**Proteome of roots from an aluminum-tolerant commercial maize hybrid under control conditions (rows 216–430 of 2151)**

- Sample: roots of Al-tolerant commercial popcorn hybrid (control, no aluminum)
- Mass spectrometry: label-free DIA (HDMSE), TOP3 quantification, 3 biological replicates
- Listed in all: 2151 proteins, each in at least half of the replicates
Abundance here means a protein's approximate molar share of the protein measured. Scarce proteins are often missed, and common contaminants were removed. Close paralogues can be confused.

216. ZEAMMB73_Zm00001d003974 Phosphoenolpyruvate carboxylase family protein — 1100 ppm
217. ZEAMMB73_Zm00001d046549 110 kDa U5 small nuclear ribonucleoprotein component CLO — 1100 ppm
218. LOC100274592 Isocitrate dehydrogenase — 1100 ppm
219. cl2-1 Legumin-like protein — 1100 ppm
220. ZEAMMB73_Zm00001d049552 60S ribosomal protein L34-3 — 1100 ppm
221. ZEAMMB73_Zm00001d038776 Putative mitochondrial-processing peptidase subunit alpha-2 chloroplastic/mitochondrial — 1100 ppm
222. ZEAMMB73_Zm00001d007508 T-complex protein 1 subunit theta — 1100 ppm
223. ZEAMMB73_Zm00001d002000 Lipoxygenase — 1100 ppm, found in 2 of 3
224. LOC100216577 Coatomer subunit beta' — 1100 ppm
225. vdac2 Outer mitochondrial membrane protein porin — 1000 ppm
226. LOC100272772 Monodehydroascorbate reductase 5 mitochondrial — 1000 ppm
227. ZEAMMB73_Zm00001d047192 5-pentadecatrienyl resorcinol O-methyltransferase — 1000 ppm
228. LOC100274292 Hydroxyproline-rich glycoprotein family protein — 1000 ppm
229. LOC100284307 Aldolase-type TIM barrel family protein — 1000 ppm
230. LOC103629163 Putative acetylornithine/succinylornithine aminotransferase family protein — 1000 ppm
231. LOC542352 Pathogenesis related protein4 — 1000 ppm
232. ZEAMMB73_Zm00001d027558 Aconitate hydratase 1 — 1000 ppm
233. ZEAMMB73_Zm00001d028102 Outer mitochondrial membrane protein porin — 1000 ppm
234. ZEAMMB73_Zm00001d012978 40S ribosomal protein S23-2 — 1000 ppm
235. ZEAMMB73_Zm00001d020669 Formate tetrahyrofolate ligase — 1000 ppm
236. ZEAMMB73_Zm00001d008739 2-hydroxyacyl-CoA lyase — 1000 ppm
237. ZEAMMB73_Zm00001d048707 Glycosyltransferase — 990 ppm
238. ZEAMMB73_Zm00001d032370 Co-chaperone protein SBA1 — 990 ppm
239. LOC542641 40S ribosomal protein S24 — 990 ppm
240. LOC100282332 Vacuolar protein sorting 26 — 980 ppm
241. LOC100285661 Acyl-coenzyme A oxidase — 980 ppm
242. ZEAMMB73_Zm00001d036608 Glycosyl hydrolase family 31 protein — 970 ppm
243. LOC103640919 Delta(12)-fatty-acid desaturase — 960 ppm
244. LOC100192501 3-ketoacyl-CoA thiolase 2 peroxisomal — 960 ppm
245. A0A3B6U5S8 Uncharacterized protein — 960 ppm
246. LOC100274318 Mitochondrial dicarboxylate/tricarboxylate transporter DTC — 960 ppm
247. pco097024a Cell division control protein 48 homolog D — 960 ppm
248. ZEAMMB73_Zm00001d016373 Aminopeptidase M1 — 950 ppm
249. ZEAMMB73_Zm00001d017522 Tripeptidyl-peptidase 2 — 950 ppm
250. ZEAMMB73_Zm00001d009182 Enoyl-CoA hydratase1 — 950 ppm
251. LOC100284305 ADP,ATP carrier protein — 950 ppm
252. LOC100273645 60S ribosomal protein L13 — 950 ppm
253. LOC100191549 Glutamate decarboxylase — 940 ppm
254. LOC541946 Glycine cleavage system P protein — 940 ppm
255. LOC100193258 60S ribosomal protein L27 — 940 ppm
256. LOC100194360 S-adenosylmethionine synthase — 930 ppm
257. ZEAMMB73_Zm00001d049187 6-phosphogluconate dehydrogenase, decarboxylating — 930 ppm
258. LOC100283088 Glycosyltransferase — 920 ppm
259. LOC100382075 60S ribosomal protein L4-1 — 920 ppm
260. LOC541795 Voltage-dependent anion channel protein1b — 920 ppm
261. TUBB6 Tubulin beta-6 chain — 920 ppm
262. ZEAMMB73_Zm00001d017274 Phenylalanine ammonia-lyase — 910 ppm
263. ZEAMMB73_Zm00001d042540 Lipoxygenase — 910 ppm
264. LOC100384473 Heat shock protein 90-2 — 910 ppm
265. LOC100284080 Aldolase-type TIM barrel family protein — 900 ppm
266. RPL10 Large ribosomal subunit protein uL16 — 900 ppm
267. ZEAMMB73_Zm00001d015992 Uncharacterized protein — 900 ppm
268. ZEAMMB73_Zm00001d039246 40S ribosomal protein S24 — 890 ppm
269. LOC100193477 T-complex protein 1 subunit zeta — 890 ppm
270. ZEAMMB73_Zm00001d050196 Alpha/beta-Hydrolases superfamily protein — 890 ppm
271. ZEAMMB73_Zm00001d052056 T-complex protein 1 subunit alpha — 890 ppm
272. ZEAMMB73_Zm00001d042088 Uridine 5'-monophosphate synthase — 890 ppm
273. LOC100279462 Calcium-dependent lipid-binding (CaLB domain) family protein — 890 ppm
274. LOC100192778 60S ribosomal protein L22-2 — 890 ppm
275. ZEAMMB73_Zm00001d053453 Phosphoenolpyruvate carboxylase isoform 1 — 880 ppm
276. ZEAMMB73_Zm00001d010614 40S ribosomal protein S26 — 880 ppm
277. LOC100280657 60S ribosomal protein L4-1 — 880 ppm
278. ZEAMMB73_Zm00001d008244 Isocitrate dehydrogenase — 880 ppm
279. ZEAMMB73_Zm00001d007160 Peroxidase — 880 ppm
280. ZEAMMB73_Zm00001d015459 4-coumarate--CoA ligase 1 — 870 ppm
281. ZEAMMB73_Zm00001d045606 Acyl-coenzyme A oxidase — 870 ppm
282. LOC103638604 Putative FAD-binding Berberine family protein — 870 ppm
283. ZEAMMB73_Zm00001d008379 Cysteine synthase1 — 870 ppm
284. ZEAMMB73_Zm00001d024211 Alpha-humulene/(-)-(E)-beta-caryophyllene synthase — 870 ppm
285. CCP1 Cysteine proteinase 1 — 870 ppm
286. ZEAMMB73_Zm00001d033623 Lipoxygenase — 870 ppm
287. nad7 NADH dehydrogenase subunit 7 — 860 ppm
288. LOC100282128 Short chain alcohol dehydrogenase1 — 860 ppm
289. LOC100193485 26S proteasome non-ATPase regulatory subunit 11-like protein — 850 ppm
290. ZEAMMB73_Zm00001d024245 Glyoxylase1 — 850 ppm
291. LOC100285211 Putative UDP-arabinopyranose mutase 5 — 850 ppm
292. LOC100272465 Ribosomal protein L17c — 850 ppm
293. LOC100280083 V-type proton ATPase subunit — 850 ppm
294. KSL4 Dolabradiene synthase KSL4, chloroplastic — 850 ppm
295. ZEAMMB73_Zm00001d017801 Formate dehydrogenase chloroplastic/mitochondrial — 840 ppm
296. ZEAMMB73_Zm00001d010631 60S ribosomal protein L24 — 840 ppm
297. LOC100191617 Glycosyltransferase — 840 ppm
298. LOC100284721 3-N-debenzoyl-2-deoxytaxol N-benzoyltransferase — 840 ppm
299. P93804 Phosphoglucomutase, cytoplasmic 1 — 840 ppm
300. LOC100193804 40S ribosomal protein S12 — 840 ppm
301. LOC100194044 40S ribosomal protein S20 — 840 ppm
302. LOC542740 Glutathione S-transferase IV — 840 ppm
303. ZEAMMB73_Zm00001d019467 Spermidine synthase 2 — 830 ppm
304. LOC542725 Glycine-rich RNA-binding protein 2 — 830 ppm
305. A0A1X7YHV0 Malic enzyme — 830 ppm
306. ZEAMMB73_Zm00001d034790 40S ribosomal protein S4 — 830 ppm
307. ZEAMMB73_Zm00001d033128 60S ribosomal protein L10-3 — 830 ppm
308. LOC100282567 Eukaryotic translation initiation factor 6 — 830 ppm
309. LOC100217141 Purple acid phosphatase — 820 ppm
310. ZEAMMB73_Zm00001d038792 Phosphotransferase — 820 ppm
311. LOC100193614 Glutamate dehydrogenase — 820 ppm
312. ZEAMMB73_Zm00001d013019 Mitochondrial Rho GTPase — 820 ppm
313. LOC103643996 Aluminum induced protein with YGL and LRDR motifs — 820 ppm
314. TIP2-3 Aquaporin TIP2-3 — 820 ppm
315. ZEAMMB73_Zm00001d036328 2-oxoglutarate dehydrogenase E1 component — 820 ppm
316. LOC542597 Extensin-like protein — 810 ppm
317. PCNA Proliferating cell nuclear antigen — 810 ppm
318. rf2d Aldehyde dehydrogenase5 — 810 ppm
319. LOC100275174 Citrate synthase — 800 ppm
320. lox4 Lipoxygenase — 800 ppm
321. LOC100283791 Fiber protein Fb19 — 800 ppm
322. GRF1 14-3-3-like protein GF14-6 — 800 ppm
323. PIP1-5 Aquaporin PIP1-5 — 790 ppm
324. CYP71Z18 Zealexin A1 synthase — 790 ppm
325. ZEAMMB73_Zm00001d047638 Calcium-dependent phosphotriesterase superfamily protein — 790 ppm
326. ZEAMMB73_Zm00001d047477 Nascent polypeptide-associated complex alpha subunit-like protein — 790 ppm
327. P93805 Phosphoglucomutase, cytoplasmic 2 — 790 ppm
328. ZEAMMB73_Zm00001d038841 Putative aldehyde dehydrogenase MIS1 — 780 ppm
329. ZEAMMB73_Zm00001d009488 ATP synthase subunit beta — 780 ppm
330. LOC100194057 60S ribosomal protein L21-1 — 780 ppm
331. LOC100191222 Triosephosphate isomerase — 780 ppm
332. LOC100277743 Triacylglycerol lipase-like 1 — 780 ppm
333. LOC100282254 60S ribosomal protein L13 — 780 ppm
334. LOC100273435 Diaminopimelate epimerase chloroplastic — 770 ppm
335. LOC542690 Hydroxymethylbutenyl diphosphate synthase1 — 770 ppm
336. ZEAMMB73_Zm00001d008619 Triose phosphate isomerase3 — 770 ppm
337. LOC100279472 Ubiquitin-activating enzyme E1 2 — 770 ppm
338. ZEAMMB73_Zm00001d028750 Asparagine synthetase [glutamine-hydrolyzing] — 770 ppm
339. ZEAMMB73_Zm00001d009212 Dihydrolipoyl dehydrogenase — 760 ppm
340. LOC100282199 Chorismate synthase — 760 ppm
341. LOC100194138 Coatomer subunit gamma — 760 ppm
342. ZEAMMB73_Zm00001d022505 Superoxide dismutase — 760 ppm
343. LOC100381643 Actin-7 — 760 ppm
344. LOC542726 40S ribosomal protein S13 — 750 ppm
345. ZEAMMB73_Zm00001d016508 Actin-7 — 750 ppm
346. LOC100273082 40S ribosomal protein SA — 750 ppm
347. ZEAMMB73_Zm00001d009761 Spliceosome RNA helicase BAT1 isoform 1 — 750 ppm
348. ZEAMMB73_Zm00001d014945 L-lactate dehydrogenase — 750 ppm
349. BX7 TRIBOA-glucoside O-methyltransferase BX7 — 740 ppm
350. ZEAMMB73_Zm00001d029170 Superoxide dismutase — 740 ppm
351. LOC100193491 Malate dehydrogenase — 740 ppm
352. ZEAMMB73_Zm00001d044339 Aldehyde dehydrogenase3 — 740 ppm
353. ZEAMMB73_Zm00001d040503 Retrovirus-related Pol polyprotein LINE-1 — 740 ppm
354. ZEAMMB73_Zm00001d040084 Fructose-bisphosphate aldolase — 740 ppm
355. LOC100502020 Fructose-bisphosphate aldolase — 740 ppm
356. ZEAMMB73_Zm00001d049099 Protein disulfide-isomerase — 740 ppm
357. LOC100280478 Xylanase inhibitor protein 1 — 730 ppm
358. LOC100281303 Glycosyltransferase — 730 ppm
359. ZEAMMB73_Zm00001d051161 Phenylalanine ammonia lyase3 — 730 ppm
360. LOC542549 Nana plant2 — 730 ppm
361. LOC100384793 Alanine aminotransferase9 — 730 ppm
362. LOC100283444 Aspartate--tRNA ligase 2 cytoplasmic — 730 ppm
363. ZEAMMB73_Zm00001d013086 40S ribosomal protein S18 — 720 ppm
364. ZEAMMB73_Zm00001d013737 Serpin-Z1 — 720 ppm
365. LOC542727 3-phosphoshikimate 1-carboxyvinyltransferase — 720 ppm
366. LOC100282190 Pyrophosphate--fructose 6-phosphate 1-phosphotransferase subunit beta — 720 ppm
367. LOC100282508 60S ribosomal protein L32 — 720 ppm
368. LOC100280237 Ribonuclease — 720 ppm
369. ZEAMMB73_Zm00001d049830 Nascent polypeptide-associated complex subunit alpha-like protein 3 — 720 ppm
370. LOC100279871 Fumarate hydratase 1 mitochondrial — 720 ppm
371. LOC100281701 RuBisCO large subunit-binding protein subunit alpha — 710 ppm
372. ZEAMMB73_Zm00001d022622 3-dehydroquinate synthase chloroplastic — 710 ppm
373. LOC100382582 Histone H1 — 710 ppm
374. LOC100283475 Peptidyl-prolyl cis-trans isomerase — 710 ppm
375. LOC100283201 Minor allergen Alt a 7 — 700 ppm
376. ZEAMMB73_Zm00001d028735 Isopropylmalate dehydrogenase1 — 700 ppm
377. ZEAMMB73_Zm00001d032257 Aminoaldehyde dehydrogenase 1b — 700 ppm
378. ZEAMMB73_Zm00001d003265 Topoisomerase-like protein — 700 ppm
379. LOC100274274 Cytochrome P450 98A3 — 700 ppm
380. A0A1D6EPA8 Voltage-dependent anion channel protein1a — 700 ppm
381. LOC103636651 Trehalose-6-phosphate synthase15 — 700 ppm
382. ZEAMMB73_Zm00001d038163 Pyruvate, phosphate dikinase — 700 ppm
383. LOC100282706 Proteasome subunit alpha type — 700 ppm
384. LOC100283329 Succinate--CoA ligase — 690 ppm
385. LOC100283392 Peroxiredoxin — 690 ppm
386. LOC100284697 Eukaryotic initiation factor 4A — 690 ppm
387. LOC103646994 Dirigent protein — 690 ppm
388. ZEAMMB73_Zm00001d052003 40S ribosomal protein S30 — 690 ppm
389. ZEAMMB73_Zm00001d004349 60S ribosomal protein L35-1 — 690 ppm
390. LOC100193482 Glutamate-1-semialdehyde 21-aminomutase 2 chloroplastic — 690 ppm
391. LOC100501719 Dihydrolipoyl dehydrogenase — 680 ppm
392. ZEAMMB73_Zm00001d043098 Cytochrome b5 reductase — 680 ppm
393. ZmPCNA2 Proliferating cell nuclear antigen — 680 ppm
394. ZEAMMB73_Zm00001d014530 Phenolic glucoside malonyltransferase 1 — 680 ppm
395. PER1 Peroxidase 1 — 680 ppm
396. LOC100282671 T-complex protein 1 subunit epsilon — 670 ppm
397. OPR4 12-oxo-phytodienoic acid reductase — 670 ppm
398. ZEAMMB73_Zm00001d019106 Coatomer subunit gamma — 670 ppm
399. ZEAMMB73_Zm00001d028709 Ascorbate peroxidase homolog3 — 670 ppm
400. LOC100193148 5'-methylthioadenosine/S-adenosylhomocysteine nucleosidase 2 — 670 ppm
401. LOC103639054 40S ribosomal protein S19 — 670 ppm
402. ZEAMMB73_Zm00001d047893 Phosphoenolpyruvate carboxykinase homolog2 — 670 ppm
403. LOC100194026 Elongation factor Tu — 660 ppm
404. LOC100273121 Carboxypeptidase — 660 ppm
405. LOC100283974 40S ribosomal protein S2 — 660 ppm
406. LOC100272979 3-dehydroquinate synthase chloroplastic — 660 ppm
407. ZEAMMB73_Zm00001d024000 Beta-glucosidase3 — 660 ppm
408. ZEAMMB73_Zm00001d005925 Glucose-6-phosphate isomerase — 660 ppm
409. LOC103642212 Harpin inducing protein — 650 ppm
410. LOC100282772 40S ribosomal protein S3 — 650 ppm
411. LOC100193000 Triose phosphate isomerase2 — 650 ppm
412. ndpk1 Nucleoside diphosphate kinase 1 — 650 ppm
413. LOC100284805 10-deacetylbaccatin III 10-O-acetyltransferase — 650 ppm
414. LOC103654920 26S proteasome non-ATPase regulatory subunit 2 homolog — 650 ppm
415. LOC100274480 Putative desiccation-related protein LEA14 — 650 ppm
416. LOC100192522 Chitinase 1 — 650 ppm
417. LOC542344 Plastid phosphate/phosphoenolpyruvate translocator2 — 640 ppm
418. ZEAMMB73_Zm00001d032282 Aminopeptidase — 640 ppm
419. ZEAMMB73_Zm00001d043544 Glycosyltransferase — 640 ppm
420. LOC100273479 Peroxidase — 640 ppm
421. LOC100382651 Cytochrome P450 CYP72A123 — 640 ppm
422. LOC100501088 Lipase-like — 640 ppm
423. LOC100285226 14-3-3-like protein — 630 ppm
424. ZEAMMB73_Zm00001d007884 MD-2-related lipid recognition domain-containing protein / ML domain-containing protein — 630 ppm
425. SIR Sulfite reductase [ferredoxin], chloroplastic — 630 ppm
426. LOC100283694 NAD(P)-linked oxidoreductase superfamily protein — 630 ppm
427. ZEAMMB73_Zm00001d045315 Proteasome subunit beta — 630 ppm
428. LOC100216593 Eukaryotic translation initiation factor 3 subunit B — 630 ppm
429. ZEAMMB73_Zm00001d036541 Insect resistance2 — 630 ppm
430. ZEAMMB73_Zm00001d036959 Elongation factor gamma1 — 630 ppm